# P0410E11.122 (Pyrophosphate--fructose 6-phosphate 1-phosphotransferase subunit alpha) in Oryza sativa

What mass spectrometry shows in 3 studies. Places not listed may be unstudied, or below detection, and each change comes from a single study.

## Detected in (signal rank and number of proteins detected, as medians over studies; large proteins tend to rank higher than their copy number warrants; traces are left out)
  seed  #600 of 6000 (1 study)
  leaf  #680 of 7700 (2 studies, 230 to 1100)
  seedling  #960 of 4200 (1 study)

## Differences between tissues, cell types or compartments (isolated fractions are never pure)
  seed vs leaf, in Oryza sativa: 1.9x lower (n=3)